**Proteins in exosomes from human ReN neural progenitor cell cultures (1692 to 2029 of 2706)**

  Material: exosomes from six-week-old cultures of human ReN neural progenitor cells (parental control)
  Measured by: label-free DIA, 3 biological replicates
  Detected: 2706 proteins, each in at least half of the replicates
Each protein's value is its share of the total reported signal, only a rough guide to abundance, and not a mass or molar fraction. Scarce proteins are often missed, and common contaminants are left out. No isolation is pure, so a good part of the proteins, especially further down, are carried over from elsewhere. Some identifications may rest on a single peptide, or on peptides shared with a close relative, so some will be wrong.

| rank | gene | protein id | amount (ppm) | found in |
| --- | --- | --- | --- | --- |
| 1692 | FXR1 | P51114 | 15 | 3/3 |
| 1693 | BMP1 | P13497 | 15 | 3/3 |
| 1694 | EIF2A | Q9BY44 | 15 | 3/3 |
| 1695 | MTREX | P42285 | 15 | 3/3 |
| 1696 | Y-FGCZCont00308 | Y-FGCZCont00308 | 15 | 3/3 |
| 1697 | FUCA2 | Q9BTY2 | 15 | 3/3 |
| 1698 | HMGN5 | P82970 | 15 | 3/3 |
| 1699 | KIF3A | Q9Y496 | 15 | 3/3 |
| 1700 | ABCC4 | O15439 | 15 | 3/3 |
| 1701 | PPP6R2 | O75170 | 15 | 3/3 |
| 1702 | SNX5 | Q9Y5X3 | 15 | 3/3 |
| 1703 | PLCD3 | Q8N3E9 | 15 | 3/3 |
| 1704 | CTTN | Q14247 | 15 | 3/3 |
| 1705 | ECPAS | Q5VYK3 | 15 | 3/3 |
| 1706 | GLDC | P23378 | 15 | 3/3 |
| 1707 | DNAJA3 | Q96EY1 | 15 | 3/3 |
| 1708 | SLC35F6 | Q8N357 | 15 | 3/3 |
| 1709 | POLR3B | Q9NW08 | 15 | 3/3 |
| 1710 | Y-FGCZCont00362 | Y-FGCZCont00362 | 15 | 3/3 |
| 1711 | PBXIP1 | Q96AQ6 | 15 | 3/3 |
| 1712 | BAX | Q07812 | 15 | 3/3 |
| 1713 | LDLR | P01130 | 15 | 3/3 |
| 1714 | CTSB | P07858 | 15 | 3/3 |
| 1715 | SLC1A4 | P43007 | 15 | 3/3 |
| 1716 | SEZ6L | Q9BYH1 | 15 | 3/3 |
| 1717 | SLC25A13 | Q9UJS0 | 15 | 3/3 |
| 1718 | SEC24C | P53992 | 15 | 3/3 |
| 1719 | SZT2 | Q5T011 | 15 | 3/3 |
| 1720 | Y-FGCZCont00458 | Y-FGCZCont00458 | 15 | 3/3 |
| 1721 | FLOT2 | Q14254 | 15 | 3/3 |
| 1722 | PLA2G3 | Q9NZ20 | 15 | 3/3 |
| 1723 | VPS11 | Q9H270 | 15 | 3/3 |
| 1724 | PHB1 | P35232 | 15 | 3/3 |
| 1725 | LFNG | Q8NES3 | 15 | 3/3 |
| 1726 | HNMT | P50135 | 15 | 3/3 |
| 1727 | TIGAR | Q9NQ88 | 14 | 3/3 |
| 1728 | NCBP3 | Q53F19 | 14 | 3/3 |
| 1729 | SMURF1 | Q9HCE7 | 14 | 3/3 |
| 1730 | YES1 | P07947 | 14 | 3/3 |
| 1731 | SNX6 | Q9UNH7 | 14 | 3/3 |
| 1732 | PPT1 | P50897 | 14 | 3/3 |
| 1733 | ERGIC1 | Q969X5 | 14 | 3/3 |
| 1734 | GLB1 | P16278 | 14 | 3/3 |
| 1735 | MSMO1 | Q15800 | 14 | 3/3 |
| 1736 | PRKAA1 | Q13131 | 14 | 3/3 |
| 1737 | RPS29 | P62273 | 14 | 3/3 |
| 1738 | RGMA | Q96B86 | 14 | 3/3 |
| 1739 | CPNE2 | Q96FN4 | 14 | 3/3 |
| 1740 | TSSC4 | Q9Y5U2 | 14 | 3/3 |
| 1741 | CYB5B | O43169 | 14 | 3/3 |
| 1742 | EXOSC4 | Q9NPD3 | 14 | 3/3 |
| 1743 | SGTA | O43765 | 14 | 3/3 |
| 1744 | ILDR2 | Q71H61 | 14 | 3/3 |
| 1745 | PANK4 | Q9NVE7 | 14 | 3/3 |
| 1746 | RABGAP1 | Q9Y3P9 | 14 | 3/3 |
| 1747 | WASHC5 | Q12768 | 14 | 3/3 |
| 1748 | WTAP | Q15007 | 14 | 3/3 |
| 1749 | CD99 | P14209 | 14 | 3/3 |
| 1750 | MYADM | Q96S97 | 14 | 3/3 |
| 1751 | FN3KRP | Q9HA64 | 14 | 3/3 |
| 1752 | WBP11 | Q9Y2W2 | 14 | 3/3 |
| 1753 | NIP7 | Q9Y221 | 14 | 3/3 |
| 1754 | SLC39A6 | Q13433 | 14 | 3/3 |
| 1755 | KDM1A | O60341 | 14 | 3/3 |
| 1756 | PGK2 | P07205 | 14 | 2/3 |
| 1757 | CAVIN1 | Q6NZI2 | 14 | 3/3 |
| 1758 | RSF1 | Q96T23 | 14 | 3/3 |
| 1759 | DAXX | Q9UER7 | 14 | 3/3 |
| 1760 | THBS2 | P35442 | 14 | 3/3 |
| 1761 | DOCK7 | Q96N67 | 14 | 3/3 |
| 1762 | CUL5 | Q93034 | 14 | 3/3 |
| 1763 | PPP6C | O00743 | 14 | 3/3 |
| 1764 | SEPTIN10 | Q9P0V9 | 14 | 3/3 |
| 1765 | AP3D1 | O14617 | 14 | 3/3 |
| 1766 | MMUT | P22033 | 14 | 3/3 |
| 1767 | MICAL1 | Q8TDZ2 | 14 | 3/3 |
| 1768 | LANCL2 | Q9NS86 | 14 | 3/3 |
| 1769 | ESF1 | Q9H501 | 14 | 3/3 |
| 1770 | EML2 | O95834 | 14 | 3/3 |
| 1771 | MPDU1 | O75352 | 14 | 3/3 |
| 1772 | NOLC1 | Q14978 | 14 | 3/3 |
| 1773 | VPS41 | P49754 | 14 | 3/3 |
| 1774 | TRMT6 | Q9UJA5 | 14 | 3/3 |
| 1775 | ABRAXAS1 | Q6UWZ7 | 14 | 3/3 |
| 1776 | CRYBG1 | Q9Y4K1 | 14 | 3/3 |
| 1777 | DRG1 | Q9Y295 | 14 | 3/3 |
| 1778 | MMP15 | P51511 | 13 | 3/3 |
| 1779 | OSGEP | Q9NPF4 | 13 | 3/3 |
| 1780 | MAP1S | Q66K74 | 13 | 3/3 |
| 1781 | TSR2 | Q969E8 | 13 | 3/3 |
| 1782 | LGALS1 | P09382 | 13 | 3/3 |
| 1783 | CHID1 | Q9BWS9 | 13 | 3/3 |
| 1784 | IPO11 | Q9UI26 | 13 | 3/3 |
| 1785 | PTPN1 | P18031 | 13 | 3/3 |
| 1786 | CDK4 | P11802 | 13 | 3/3 |
| 1787 | Y-FGCZCont00346 | Y-FGCZCont00346 | 13 | 3/3 |
| 1788 | DNAJC7 | Q99615 | 13 | 3/3 |
| 1789 | RAD50 | Q92878 | 13 | 3/3 |
| 1790 | PNPO | Q9NVS9 | 13 | 3/3 |
| 1791 | AGPAT5 | Q9NUQ2 | 13 | 3/3 |
| 1792 | NNT | Q13423 | 13 | 3/3 |
| 1793 | GOLIM4 | O00461 | 13 | 3/3 |
| 1794 | NEDD4L | Q96PU5 | 13 | 3/3 |
| 1795 | ATP5MF | P56134 | 13 | 3/3 |
| 1796 | HDHD5 | Q9BXW7 | 13 | 3/3 |
| 1797 | Y-FGCZCont00358 | Y-FGCZCont00358 | 13 | 3/3 |
| 1798 | SVEP1 | Q4LDE5 | 13 | 3/3 |
| 1799 | RHOB | P62745 | 13 | 3/3 |
| 1800 | ACOX2 | Q99424 | 13 | 3/3 |
| 1801 | GTF2F1 | P35269 | 13 | 3/3 |
| 1802 | KHK | P50053 | 13 | 3/3 |
| 1803 | GSS | P48637 | 13 | 3/3 |
| 1804 | LRPPRC | P42704 | 13 | 3/3 |
| 1805 | TGFB2 | P61812 | 13 | 3/3 |
| 1806 | PSMD8 | P48556 | 13 | 3/3 |
| 1807 | GGCT | O75223 | 13 | 3/3 |
| 1808 | DCK | P27707 | 13 | 3/3 |
| 1809 | PLXNA3/PLXNA1 | P51805 | 13 | 3/3 |
| 1810 | MLC1 | Q15049 | 13 | 3/3 |
| 1811 | TRMT1 | Q9NXH9 | 13 | 3/3 |
| 1812 | CARM1 | Q86X55 | 13 | 3/3 |
| 1813 | VPS35L | Q7Z3J2 | 13 | 3/3 |
| 1814 | NSFL1C | Q9UNZ2 | 13 | 3/3 |
| 1815 | SGSH | P51688 | 13 | 3/3 |
| 1816 | NAP1L5 | Q96NT1 | 13 | 3/3 |
| 1817 | AP1M1 | Q9BXS5 | 13 | 3/3 |
| 1818 | CORO1B | Q9BR76 | 13 | 3/3 |
| 1819 | ANO6 | Q4KMQ2 | 13 | 3/3 |
| 1820 | MMS19 | Q96T76 | 13 | 3/3 |
| 1821 | JAGN1 | Q8N5M9 | 13 | 3/3 |
| 1822 | CBX5 | P45973 | 13 | 3/3 |
| 1823 | RABGGTA | Q92696 | 13 | 3/3 |
| 1824 | PAXIP1 | Q6ZW49 | 13 | 3/3 |
| 1825 | PIP5K1C/PIP5K1A | O60331 | 13 | 3/3 |
| 1826 | CTSC | P53634 | 13 | 3/3 |
| 1827 | TEX2 | Q8IWB9 | 13 | 3/3 |
| 1828 | SAAL1 | Q96ER3 | 13 | 3/3 |
| 1829 | CPSF6 | Q16630 | 13 | 3/3 |
| 1830 | TSPO | P30536 | 13 | 3/3 |
| 1831 | TOR1B | O14657 | 13 | 3/3 |
| 1832 | YEATS2 | Q9ULM3 | 13 | 3/3 |
| 1833 | EMC7 | Q9NPA0 | 13 | 3/3 |
| 1834 | DOCK1 | Q14185 | 13 | 3/3 |
| 1835 | IQGAP2 | Q13576 | 13 | 3/3 |
| 1836 | ENDOD1 | O94919 | 13 | 3/3 |
| 1837 | CDC5L | Q99459 | 13 | 3/3 |
| 1838 | SEC22B | O75396 | 13 | 3/3 |
| 1839 | P3H4 | Q92791 | 13 | 3/3 |
| 1840 | EXOC4 | Q96A65 | 13 | 3/3 |
| 1841 | NRBP2 | Q9NSY0 | 13 | 3/3 |
| 1842 | ELAVL1 | Q15717 | 13 | 3/3 |
| 1843 | PACSIN3 | Q9UKS6 | 13 | 3/3 |
| 1844 | SUGT1 | Q9Y2Z0 | 13 | 3/3 |
| 1845 | RBM17 | Q96I25 | 13 | 3/3 |
| 1846 | UBE4A | Q14139 | 13 | 3/3 |
| 1847 | PTDSS2 | Q9BVG9 | 13 | 3/3 |
| 1848 | NUP43 | Q8NFH3 | 13 | 3/3 |
| 1849 | CDS2 | O95674 | 13 | 3/3 |
| 1850 | ELMO1/ELMO2 | Q92556 | 12 | 3/3 |
| 1851 | AGMAT | Q9BSE5 | 12 | 2/3 |
| 1852 | BIRC6 | Q9NR09 | 12 | 3/3 |
| 1853 | MSI1 | O43347 | 12 | 3/3 |
| 1854 | CACYBP | Q9HB71 | 12 | 3/3 |
| 1855 | FNTA | P49354 | 12 | 3/3 |
| 1856 | TBC1D24 | Q9ULP9 | 12 | 3/3 |
| 1857 | PACC1 | Q9H813 | 12 | 3/3 |
| 1858 | CHRAC1 | Q9NRG0 | 12 | 3/3 |
| 1859 | COMT | P21964 | 12 | 3/3 |
| 1860 | ELOB | Q15370 | 12 | 3/3 |
| 1861 | AACS | Q86V21 | 12 | 3/3 |
| 1862 | TRIM23 | P36406 | 12 | 2/3 |
| 1863 | RCOR1 | Q9UKL0 | 12 | 3/3 |
| 1864 | GRHPR | Q9UBQ7 | 12 | 3/3 |
| 1865 | USP39 | Q53GS9 | 12 | 3/3 |
| 1866 | ILVBL | A1L0T0 | 12 | 3/3 |
| 1867 | UBA5 | Q9GZZ9 | 12 | 3/3 |
| 1868 | NFIX | Q14938 | 12 | 3/3 |
| 1869 | ADAM9 | Q13443 | 12 | 3/3 |
| 1870 | HDGFL2 | Q7Z4V5 | 12 | 3/3 |
| 1871 | OGA | O60502 | 12 | 3/3 |
| 1872 | DRG2 | P55039 | 12 | 3/3 |
| 1873 | SNX17 | Q15036 | 12 | 3/3 |
| 1874 | GSK3A | P49840 | 12 | 3/3 |
| 1875 | ARL8B | Q9NVJ2 | 12 | 3/3 |
| 1876 | DNAAF10 | Q96MX6 | 12 | 3/3 |
| 1877 | GPX4 | P36969 | 12 | 3/3 |
| 1878 | COLGALT1 | Q8NBJ5 | 12 | 3/3 |
| 1879 | SBDS | Q9Y3A5 | 12 | 3/3 |
| 1880 | CDK1 | P06493 | 12 | 3/3 |
| 1881 | GSPT2 | Q8IYD1 | 12 | 3/3 |
| 1882 | EXOSC10 | Q01780 | 12 | 3/3 |
| 1883 | OGT | O15294 | 12 | 3/3 |
| 1884 | SMU1 | Q2TAY7 | 12 | 3/3 |
| 1885 | WDR55 | Q9H6Y2 | 12 | 3/3 |
| 1886 | NUCB1 | Q02818 | 12 | 3/3 |
| 1887 | EXOSC2 | Q13868 | 12 | 3/3 |
| 1888 | VPS45 | Q9NRW7 | 12 | 3/3 |
| 1889 | SLC29A1 | Q99808 | 12 | 3/3 |
| 1890 | PRPF4 | O43172 | 12 | 3/3 |
| 1891 | FN1 | P02751 | 12 | 3/3 |
| 1892 | ACTR10 | Q9NZ32 | 12 | 3/3 |
| 1893 | ARID1B | Q8NFD5 | 12 | 3/3 |
| 1894 | SERPINA3 | P01011 | 12 | 3/3 |
| 1895 | SAR1B | Q9Y6B6 | 12 | 3/3 |
| 1896 | PTBP1 | P26599 | 12 | 3/3 |
| 1897 | PCF11 | O94913 | 12 | 3/3 |
| 1898 | PI4K2A | Q9BTU6 | 12 | 3/3 |
| 1899 | MYEF2 | Q9P2K5 | 12 | 3/3 |
| 1900 | EMC2 | Q15006 | 12 | 3/3 |
| 1901 | MOXD1 | Q6UVY6 | 12 | 3/3 |
| 1902 | SRP54 | P61011 | 12 | 3/3 |
| 1903 | ABHD10 | Q9NUJ1 | 12 | 3/3 |
| 1904 | ATP2B2 | Q01814 | 12 | 3/3 |
| 1905 | SRPK1 | Q96SB4 | 12 | 3/3 |
| 1906 | CCDC22 | O60826 | 12 | 3/3 |
| 1907 | IDE | P14735 | 12 | 3/3 |
| 1908 | STUB1 | Q9UNE7 | 12 | 3/3 |
| 1909 | ELP2 | Q6IA86 | 12 | 3/3 |
| 1910 | PTK2 | Q05397 | 12 | 3/3 |
| 1911 | ARHGAP1 | Q07960 | 12 | 2/3 |
| 1912 | HSDL2 | Q6YN16 | 12 | 3/3 |
| 1913 | UBE2Z | Q9H832 | 12 | 3/3 |
| 1914 | PITPNB | P48739 | 11 | 3/3 |
| 1915 | MTCL3 | Q5TF21 | 11 | 3/3 |
| 1916 | GALK1 | P51570 | 11 | 3/3 |
| 1917 | SEC62 | Q99442 | 11 | 3/3 |
| 1918 | GOT1 | P17174 | 11 | 2/3 |
| 1919 | RABL6 | Q3YEC7 | 11 | 3/3 |
| 1920 | CADM4 | Q8NFZ8 | 11 | 3/3 |
| 1921 | RPP40 | O75818 | 11 | 3/3 |
| 1922 | TMEM30A | Q9NV96 | 11 | 3/3 |
| 1923 | DIS3 | Q9Y2L1 | 11 | 3/3 |
| 1924 | CSPG4 | Q6UVK1 | 11 | 3/3 |
| 1925 | HK2 | P52789 | 11 | 3/3 |
| 1926 | NHLH1 | Q02575 | 11 | 3/3 |
| 1927 | SERPINB6 | P35237 | 11 | 3/3 |
| 1928 | POLR3G | O15318 | 11 | 2/3 |
| 1929 | RPP14 | O95059 | 11 | 3/3 |
| 1930 | BYSL | Q13895 | 11 | 3/3 |
| 1931 | ACOX1 | Q15067 | 11 | 3/3 |
| 1932 | IDUA | P35475 | 11 | 3/3 |
| 1933 | BBOX1 | O75936 | 11 | 3/3 |
| 1934 | PRPSAP1 | Q14558 | 11 | 3/3 |
| 1935 | PPM1L | Q5SGD2 | 11 | 3/3 |
| 1936 | WDFY1 | Q8IWB7 | 11 | 3/3 |
| 1937 | AGK | Q53H12 | 11 | 3/3 |
| 1938 | MCCC1 | Q96RQ3 | 11 | 3/3 |
| 1939 | ANAPC2 | Q9UJX6 | 11 | 3/3 |
| 1940 | BTF3 | P20290 | 11 | 3/3 |
| 1941 | ZNF808 | Q8N4W9 | 11 | 3/3 |
| 1942 | EHMT2 | Q96KQ7 | 11 | 3/3 |
| 1943 | DPP9 | Q86TI2 | 11 | 3/3 |
| 1944 | NAGLU | P54802 | 11 | 3/3 |
| 1945 | ALDH5A1 | P51649 | 11 | 3/3 |
| 1946 | FAHD2A | Q96GK7 | 11 | 3/3 |
| 1947 | PNPT1 | Q8TCS8 | 11 | 3/3 |
| 1948 | GOLT1B | Q9Y3E0 | 11 | 3/3 |
| 1949 | ATL2 | Q8NHH9 | 11 | 3/3 |
| 1950 | FAM98A | Q8NCA5 | 11 | 3/3 |
| 1951 | WDR70 | Q9NW82 | 11 | 3/3 |
| 1952 | ATP6V1H | Q9UI12 | 11 | 3/3 |
| 1953 | KPNA2 | P52292 | 11 | 3/3 |
| 1954 | ARPC4 | P59998 | 11 | 3/3 |
| 1955 | ACO2 | Q99798 | 11 | 3/3 |
| 1956 | ATP6V0A1 | Q93050 | 11 | 3/3 |
| 1957 | PUF60 | Q9UHX1 | 11 | 3/3 |
| 1958 | DDX23 | Q9BUQ8 | 11 | 3/3 |
| 1959 | ARF6 | P62330 | 11 | 3/3 |
| 1960 | DHX30 | Q7L2E3 | 11 | 3/3 |
| 1961 | UMPS | P11172 | 11 | 3/3 |
| 1962 | GMPR2 | Q9P2T1 | 11 | 3/3 |
| 1963 | RPL22L1 | Q6P5R6 | 11 | 3/3 |
| 1964 | TMED5 | Q9Y3A6 | 11 | 3/3 |
| 1965 | SLC39A14 | Q15043 | 11 | 3/3 |
| 1966 | PHF5A | Q7RTV0 | 11 | 2/3 |
| 1967 | NUP133 | Q8WUM0 | 11 | 3/3 |
| 1968 | PRPF6 | O94906 | 11 | 3/3 |
| 1969 | OPA1 | O60313 | 11 | 3/3 |
| 1970 | NDUFS1 | P28331 | 11 | 3/3 |
| 1971 | ENO2 | P09104 | 11 | 3/3 |
| 1972 | ECI2 | O75521 | 11 | 3/3 |
| 1973 | QSOX2 | Q6ZRP7 | 11 | 3/3 |
| 1974 | PDE12 | Q6L8Q7 | 11 | 3/3 |
| 1975 | DHRS4 | Q9BTZ2 | 11 | 3/3 |
| 1976 | MTCH2 | Q9Y6C9 | 11 | 3/3 |
| 1977 | MYO6 | Q9UM54 | 11 | 3/3 |
| 1978 | NLN | Q9BYT8 | 11 | 3/3 |
| 1979 | TMEM47 | Q9BQJ4 | 11 | 3/3 |
| 1980 | UAP1 | Q16222 | 11 | 2/3 |
| 1981 | GPR37L1 | O60883 | 11 | 3/3 |
| 1982 | REEP5 | Q00765 | 10 | 3/3 |
| 1983 | EEF1E1 | O43324 | 10 | 3/3 |
| 1984 | DNAJB1 | P25685 | 10 | 3/3 |
| 1985 | EIF3G | O75821 | 10 | 3/3 |
| 1986 | RRAGC/RRAGD | Q9HB90 | 10 | 3/3 |
| 1987 | CCDC93 | Q567U6 | 10 | 3/3 |
| 1988 | EEFSEC | P57772 | 10 | 3/3 |
| 1989 | TIMP1 | P01033 | 10 | 3/3 |
| 1990 | MCM4 | P33991 | 10 | 3/3 |
| 1991 | CADM3 | Q8N126 | 10 | 3/3 |
| 1992 | ZEB1 | P37275 | 10 | 3/3 |
| 1993 | TTC38 | Q5R3I4 | 10 | 3/3 |
| 1994 | ENAH | Q8N8S7 | 10 | 3/3 |
| 1995 | EML4 | Q9HC35 | 10 | 3/3 |
| 1996 | PYCR3 | Q53H96 | 10 | 3/3 |
| 1997 | MAPRE2 | Q15555 | 10 | 3/3 |
| 1998 | ARHGEF2 | Q92974 | 10 | 3/3 |
| 1999 | MTOR | P42345 | 10 | 3/3 |
| 2000 | DCXR | Q7Z4W1 | 10 | 3/3 |
| 2001 | ZPR1 | O75312 | 10 | 3/3 |
| 2002 | SH3GL1 | Q99961 | 10 | 3/3 |
| 2003 | PPP3CB/PPP3CA | P16298 | 10 | 3/3 |
| 2004 | UROC1 | Q96N76 | 10 | 3/3 |
| 2005 | OXCT1 | P55809 | 10 | 3/3 |
| 2006 | MPST | P25325 | 10 | 3/3 |
| 2007 | CLN5 | O75503 | 10 | 3/3 |
| 2008 | ERO1A | Q96HE7 | 10 | 3/3 |
| 2009 | STXBP1 | P61764 | 10 | 3/3 |
| 2010 | TCF25 | Q9BQ70 | 10 | 3/3 |
| 2011 | NDNF | Q8TB73 | 10 | 3/3 |
| 2012 | PDGFC | Q9NRA1 | 10 | 3/3 |
| 2013 | SCAMP1 | O15126 | 10 | 3/3 |
| 2014 | TBC1D15 | Q8TC07 | 10 | 3/3 |
| 2015 | AP1G1 | O43747 | 10 | 3/3 |
| 2016 | NOL11 | Q9H8H0 | 10 | 3/3 |
| 2017 | DHX36 | Q9H2U1 | 10 | 3/3 |
| 2018 | TP53RK | Q96S44 | 10 | 3/3 |
| 2019 | TBC1D17 | Q9HA65 | 9.9 | 3/3 |
| 2020 | AGTRAP | Q6RW13 | 9.9 | 3/3 |
| 2021 | SRSF7 | Q16629 | 9.9 | 2/3 |
| 2022 | ETFB | P38117 | 9.9 | 3/3 |
| 2023 | UBE3C | Q15386 | 9.9 | 3/3 |
| 2024 | ATP6V1D | Q9Y5K8 | 9.9 | 3/3 |
| 2025 | GK | P32189 | 9.9 | 3/3 |
| 2026 | ABCC1 | P33527 | 9.8 | 3/3 |
| 2027 | NIF3L1 | Q9GZT8 | 9.8 | 3/3 |
| 2028 | Y-FGCZCont00293 | Y-FGCZCont00293 | 9.8 | 2/3 |
| 2029 | AKR1A1 | P14550 | 9.8 | 3/3 |